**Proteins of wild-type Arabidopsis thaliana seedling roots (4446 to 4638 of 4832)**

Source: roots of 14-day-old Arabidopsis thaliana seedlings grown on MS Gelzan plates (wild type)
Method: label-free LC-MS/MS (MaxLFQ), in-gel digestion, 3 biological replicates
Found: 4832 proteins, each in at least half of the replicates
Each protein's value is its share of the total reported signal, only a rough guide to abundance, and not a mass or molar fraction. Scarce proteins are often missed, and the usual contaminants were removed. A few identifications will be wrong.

4446. PGL2 – Probable 6-phosphogluconolactonase 2 [9.8 ppm]
4447. At3g19508 – LYR motif-containing protein At3g19508 [9.8 ppm]
4448. At1g56230 – Enolase (DUF1399) [9.8 ppm]
4449. TRAF1B – TNF receptor-associated factor homolog 1b [9.8 ppm]
4450. OEP21B – Outer envelope pore protein 21B, chloroplastic [9.8 ppm]
4451. PTAC17 – plastid transcriptionally active 17 [9.7 ppm]
4452. At3g47000 – Glycosyl hydrolase family protein [9.7 ppm]
4453. TOPP9 – Serine/threonine-protein phosphatase PP1 isozyme 9 [9.7 ppm]
4454. CCR4-2 – Carbon catabolite repressor protein 4 homolog 2 [9.7 ppm]
4455. HXK3 – Hexokinase-3 [9.7 ppm]
4456. SKI3 – Tetratricopeptide repeat protein SKI3 [9.7 ppm]
4457. PUR3 – Phosphoribosylglycinamide formyltransferase, chloroplastic [9.7 ppm]
4458. LAC5 – Laccase-5 [9.7 ppm]
4459. MEE49 – maternal effect embryo arrest 49 [9.7 ppm]
4460. At3g05900 – Uncharacterized protein [9.6 ppm]
4461. SBT3.5 – Subtilisin-like protease SBT3.5 [9.6 ppm]
4462. EMB2768 – Tyrosine--tRNA ligase, chloroplastic/mitochondrial [9.6 ppm]
4463. At1g48610 – Putative DNA-binding protein At1g48610 [9.6 ppm]
4464. MEM1 – Zinc Finger C3HC-Type Containing 1 [9.6 ppm]
4465. CSLA2 – Glucomannan 4-beta-mannosyltransferase 2 [9.5 ppm]
4466. PRN1 – Pirin-1 [9.5 ppm]
4467. LECRK41 – L-type lectin-domain containing receptor kinase IV.1 [9.5 ppm]
4468. ASPG2 – Protein ASPARTIC PROTEASE IN GUARD CELL 2 [9.5 ppm]
4469. TAF5 – Transcription initiation factor TFIID subunit 5 [9.5 ppm]
4470. CTN – Splicing factor Cactin [9.4 ppm]
4471. COQ6 [9.4 ppm]
4472. SRPP – Protein SEED AND ROOT HAIR PROTECTIVE PROTEIN [9.4 ppm]
4473. CpNIFS3 – Probable L-cysteine desulfhydrase, chloroplastic [9.4 ppm]
4474. COX5B-1 – Cytochrome c oxidase subunit 5b-1, mitochondrial [9.4 ppm]
4475. RH42 – DEAD-box ATP-dependent RNA helicase 42 [9.4 ppm]
4476. SWI3B – SWI/SNF complex subunit SWI3B [9.4 ppm]
4477. OVA5 – Lysine--tRNA ligase, chloroplastic/mitochondrial [9.4 ppm]
4478. SCPL34 – Serine carboxypeptidase-like 34 [9.3 ppm]
4479. GPN3 [9.3 ppm]
4480. XI-I – Myosin-15 [9.3 ppm]
4481. CPK12 – Calcium-dependent protein kinase 12 [9.3 ppm]
4482. At4g23540 – ARM repeat superfamily protein [9.3 ppm]
4483. SQD2 – Sulfoquinovosyl transferase SQD2 [9.3 ppm]
4484. PYRR – Riboflavin biosynthesis protein PYRR, chloroplastic [9.3 ppm]
4485. THADA – Thyroid Adenoma Associated [9.3 ppm]
4486. EMB2656 – EMBRYO DEFECTIVE 2656 [9.3 ppm]
4487. DGK7 – Diacylglycerol kinase 7 [9.3 ppm]
4488. QCR6-1 – Cytochrome b-c1 complex subunit 6-1, mitochondrial [9.3 ppm]
4489. At1g25420 – Uncharacterized protein At1g25420 [9.3 ppm]
4490. At4g19610 – Nucleotide/nucleic acid binding protein [9.2 ppm]
4491. CKA1 – Casein kinase II subunit alpha-1 [9.2 ppm]
4492. At2g45010 – Cell number regulator 6 [9.2 ppm]
4493. CURT1A – Protein CURVATURE THYLAKOID 1A, chloroplastic [9.2 ppm]
4494. FTSHI4 – Probable inactive ATP-dependent zinc metalloprotease FTSHI 4, chloroplastic [9.2 ppm]
4495. BSK8 – Serine/threonine-protein kinase BSK8 [9.2 ppm]
4496. MIT2 – mitochondrial iron transporter 2 [9.1 ppm]
4497. DWA2 – WD repeat-containing protein DWA2 [9.1 ppm]
4498. At3g61480 – Quinoprotein amine dehydrogenase, beta chain-like RIC1-like guanyl-nucleotide exchange factor [9.1 ppm]
4499. At2g45750 – Probable methyltransferase PMT16 [9.1 ppm]
4500. HOP3 – Hsp70-Hsp90 organizing protein 3 [9.1 ppm]
4501. At1g05270 – (thale cress) hypothetical protein [9 ppm]
4502. QQT2 – GPN-loop GTPase QQT2 [9 ppm]
4503. XIW1 – XPO1-Interacting WD40 protein 1 [9 ppm]
4504. GAPA2 – Glyceraldehyde-3-phosphate dehydrogenase GAPA2, chloroplastic [9 ppm]
4505. NAC017 – NAC domain-containing protein 17 [9 ppm]
4506. LAC1 – Laccase-1 [9 ppm]
4507. At1g75560 – CCHC-type domain-containing protein [8.9 ppm]
4508. LNP2 – LUNAPARK2.1, LUNAPARK2, LUNAPARK2.2, LUNAPARK A [8.9 ppm]
4509. TOM20-4 – Mitochondrial import receptor subunit TOM20-4 [8.9 ppm]
4510. WAKL17 – Wall-associated receptor kinase-like 17 [8.9 ppm]
4511. VIP4 – Protein LEO1 homolog [8.9 ppm]
4512. At5g27330 – (thale cress) hypothetical protein [8.9 ppm]
4513. VIP2 – Inositol hexakisphosphate and diphosphoinositol-pentakisphosphate kinase VIP2 [8.8 ppm]
4514. CYP705A1 – Cytochrome P450 705A1 [8.8 ppm]
4515. SSL6 – Protein STRICTOSIDINE SYNTHASE-LIKE 6 [8.8 ppm]
4516. MED18 – Mediator of RNA polymerase II transcription subunit 18 [8.8 ppm]
4517. At3g58600 – Adaptin ear-binding coat-associated protein 1 NECAP-1 [8.8 ppm]
4518. PILS2 – Protein PIN-LIKES 2 [8.8 ppm]
4519. At1g51540 – At1g51540 [8.7 ppm]
4520. At4g28070 – AFG1-like ATPase family protein [8.7 ppm]
4521. PXN – Peroxisomal nicotinamide adenine dinucleotide carrier [8.7 ppm]
4522. At3g55020 – Ypt/Rab-GAP domain of gyp1p superfamily protein [8.7 ppm]
4523. PLP3B – Thioredoxin domain-containing protein PLP3B [8.7 ppm]
4524. CENH3 – Histone H3-like centromeric protein CENH3 [8.7 ppm]
4525. PME51 – Probable pectinesterase/pectinesterase inhibitor 51 [8.7 ppm]
4526. NUP93B – Nuclear pore complex protein NUP93B [8.7 ppm]
4527. PIRL3 – Plant intracellular Ras-group-related LRR protein 3 [8.7 ppm]
4528. CYP710A2 – Cytochrome P450 710A2 [8.6 ppm]
4529. FKBP42 – Peptidyl-prolyl cis-trans isomerase FKBP42 [8.6 ppm]
4530. DSK2B – Ubiquitin domain-containing protein DSK2b [8.6 ppm]
4531. At5g05990 – AT5g05990/K18J17_19 [8.6 ppm]
4532. RUG3 – RCC1 domain-containing protein RUG3, mitochondrial [8.6 ppm]
4533. At1g18610 – Galactose oxidase/kelch repeat superfamily protein [8.5 ppm]
4534. IP5P1 – Type I inositol polyphosphate 5-phosphatase 1 [8.5 ppm]
4535. HDA9 – Histone deacetylase 9 [8.5 ppm]
4536. AHL20 – AT-hook motif nuclear-localized protein 20 [8.5 ppm]
4537. VPS3 – Vacuolar sorting protein 3 [8.4 ppm]
4538. SYNO – Asparagine--tRNA ligase, chloroplastic/mitochondrial [8.4 ppm]
4539. At5g60530 – Late embryogenesis abundant (LEA) protein-like protein [8.4 ppm]
4540. NUP88 – Nuclear pore complex protein NUP88 [8.4 ppm]
4541. At1g67410 – Exostosin family protein [8.4 ppm]
4542. TGA2 – Transcription factor TGA2 [8.4 ppm]
4543. B3GALT14 – Probable beta-1,3-galactosyltransferase 14 [8.3 ppm]
4544. HUB1 – E3 ubiquitin-protein ligase BRE1-like 1 [8.3 ppm]
4545. RABA5B – Ras-related protein RABA5b [8.3 ppm]
4546. MOS4 – Pre-mRNA-splicing factor SPF27 homolog [8.3 ppm]
4547. RLK7 – Receptor-like protein kinase 7 [8.3 ppm]
4548. NHL8 – NDR1/HIN1-like 8 [8.3 ppm]
4549. UPL4 – E3 ubiquitin-protein ligase UPL4 [8.3 ppm]
4550. NCA1 – Protein NCA1 [8.3 ppm]
4551. SCPL25 – Serine carboxypeptidase-like 25 [8.3 ppm]
4552. DSK2A – Ubiquitin domain-containing protein DSK2a [8.3 ppm]
4553. At1g30240 – Uncharacterized protein At1g30240 [8.3 ppm]
4554. SWEET12 – Bidirectional sugar transporter SWEET12 [8.3 ppm]
4555. At1g45015 – MD-2-related lipid recognition domain-containing protein [8.3 ppm]
4556. RPL10 – Large ribosomal subunit protein uL10c [8.2 ppm]
4557. GH3.6 – Indole-3-acetic acid-amido synthetase GH3.6 [8.2 ppm]
4558. 5FCL – 5-formyltetrahydrofolate cyclo-ligase, mitochondrial [8.2 ppm]
4559. At2g35010 – Thioredoxin O1, mitochondrial [8.2 ppm]
4560. At2g04940 – Phospholipid scramblase [8.2 ppm]
4561. At4g11790 – Uncharacterized protein AT4g11790 [8.1 ppm]
4562. At3g01800 – Ribosome-recycling factor, chloroplastic [8.1 ppm]
4563. At5g22840 – non-specific serine/threonine protein kinase [8.1 ppm]
4564. WLIN2A – LIM domain-containing protein WLIM2a [8.1 ppm]
4565. SKIP1 – F-box protein SKIP1 [8.1 ppm]
4566. At1g56145 – non-specific serine/threonine protein kinase [8.1 ppm]
4567. CML27 – Probable calcium-binding protein CML27 [8.1 ppm]
4568. PLA1 – Phospholipase A I [8.1 ppm]
4569. CHER1 – Choline transporter protein 1 [8.1 ppm]
4570. GUX3 – Putative UDP-glucuronate:xylan alpha-glucuronosyltransferase 3 [8.1 ppm]
4571. IF3-1 – Translation initiation factor IF3-1, mitochondrial [8 ppm]
4572. At5g55125 – Ribosomal protein L31 [8 ppm]
4573. At3g18940 – Uncharacterized protein At3g18940 [8 ppm]
4574. XPO7 [8 ppm]
4575. At3g10980 – (thale cress) hypothetical protein [8 ppm]
4576. MLO1 – MLO-like protein 1 [8 ppm]
4577. EFOP3 – EFR3 OF PLANT 3 [8 ppm]
4578. REC2 – Protein REDUCED CHLOROPLAST COVERAGE 2 [7.9 ppm]
4579. SGS3 – Protein SUPPRESSOR OF GENE SILENCING 3 [7.9 ppm]
4580. HBS1 – Super Killer 7, Hsp70 subfamily B Suppressor 1 [7.9 ppm]
4581. RNL – tRNA ligase 1 [7.9 ppm]
4582. SPHK1 – Sphingosine kinase 1 [7.9 ppm]
4583. GRIK2 – Serine/threonine-protein kinase GRIK2 [7.9 ppm]
4584. At5g10070 – 18S rRNA aminocarboxypropyltransferase [7.9 ppm]
4585. TIC22L – Protein TIC 22-like, chloroplastic [7.8 ppm]
4586. At2g34460 – Uncharacterized protein At2g34460, chloroplastic [7.8 ppm]
4587. At1g15280 – Uncharacterized protein At1g15280 [7.8 ppm]
4588. UGT74E2 – UDP-glycosyltransferase 74E2 [7.8 ppm]
4589. EER5 – Enhanced ethylene response protein 5 [7.8 ppm]
4590. RHIP1 – RGS1-HXK1-interacting protein 1 [7.8 ppm]
4591. LPR1 – Multicopper oxidase LPR1 [7.8 ppm]
4592. At3g47040 – Glycosyl hydrolase family protein [7.7 ppm]
4593. CYP57 – Peptidyl-prolyl cis-trans isomerase CYP57 [7.7 ppm]
4594. CYP81F1 – Cytochrome P450 81F1 [7.7 ppm]
4595. EAP3 – Protein ENDOPLASMIC RETICULUM-ARRESTED PEN3 [7.7 ppm]
4596. BTAF1 – TATA-binding protein-associated factor BTAF1 [7.7 ppm]
4597. FMOGS-OX3 – Flavin-containing monooxygenase FMO GS-OX3 [7.6 ppm]
4598. At2g22795 – Uncharacterized protein [7.6 ppm]
4599. At5g22120 – Uncharacterized protein At5g22120 [7.6 ppm]
4600. LCB2b – Long chain base biosynthesis protein 2b [7.6 ppm]
4601. RPS8B – Small ribosomal subunit protein eS8y [7.6 ppm]
4602. CYP705A8 – cytochrome P450, family 705, subfamily A, polypeptide 8 [7.6 ppm]
4603. UPF3 – Regulator of nonsense transcripts UPF3 [7.6 ppm]
4604. FAP3 – Fatty-acid-binding protein 3, chloroplastic [7.6 ppm]
4605. HIPP06 – Heavy metal-associated isoprenylated plant protein 6 [7.6 ppm]
4606. B'ALPHA – Serine/threonine protein phosphatase 2A 57 kDa regulatory subunit B' alpha isoform [7.5 ppm]
4607. At3g21340 – Receptor-like protein kinase At3g21340 [7.5 ppm]
4608. At5g08440 – Transmembrane protein [7.5 ppm]
4609. At3g45620 – Transducin/WD40 repeat-like superfamily protein [7.5 ppm]
4610. CASP4 – Casparian strip membrane protein 4 [7.5 ppm]
4611. At1g06690 – Uncharacterized oxidoreductase At1g06690, chloroplastic [7.5 ppm]
4612. GET3B – ATPase GET3B [7.5 ppm]
4613. At3g50400 – GDSL esterase/lipase At3g50400 [7.5 ppm]
4614. At1g71350 – At1g71350 [7.5 ppm]
4615. At5g07080 – HXXXD-type acyl-transferase family protein [7.5 ppm]
4616. TIC56 – Protein TIC 56, chloroplastic [7.5 ppm]
4617. ATG18A – Autophagy-related protein 18a [7.5 ppm]
4618. At4g19720 – Glycosyl hydrolase family protein with chitinase insertion domain-containing protein [7.4 ppm]
4619. CYP71B28 – Cytochrome P450 71B28 [7.4 ppm]
4620. KO – Ent-kaurene oxidase, chloroplastic [7.4 ppm]
4621. NCER1 – Neutral ceramidase 1 [7.4 ppm]
4622. SBP3 – Selenium-binding protein 3 [7.3 ppm]
4623. At5g16210 – AT5g16210/T21H19_130 [7.3 ppm]
4624. MED14 – Mediator of RNA polymerase II transcription subunit 14 [7.3 ppm]
4625. At3g09100 – mRNA guanylyltransferase [7.3 ppm]
4626. TOPP6 – Serine/threonine-protein phosphatase PP1 isozyme 6 [7.3 ppm]
4627. KCS11 – 3-ketoacyl-CoA synthase 11 [7.3 ppm]
4628. CID4 – Polyadenylate-binding protein-interacting protein 4 [7.3 ppm]
4629. AtDAO2 – Auxin Oxidase [7.3 ppm]
4630. TRM112A – Multifunctional methyltransferase subunit TRM112 homolog A [7.2 ppm]
4631. At2g30105 – LRR repeats and ubiquitin-like domain-containing protein At2g30105 [7.2 ppm]
4632. ARP – DNA-(apurinic or apyrimidinic site) endonuclease, chloroplastic [7.2 ppm]
4633. HST1 – Protein HASTY 1 [7.2 ppm]
4634. BOLA2 – Protein BOLA2 [7.2 ppm]
4635. At2g16660 – (thale cress) hypothetical protein [7.2 ppm]
4636. At1g08125 – S-adenosyl-L-methionine-dependent methyltransferases superfamily protein [7.2 ppm]
4637. P67 – Pentatricopeptide repeat-containing protein At4g16390, chloroplastic [7.2 ppm]
4638. At1g26690 – Transmembrane emp24 domain-containing protein p24delta9 [7.1 ppm]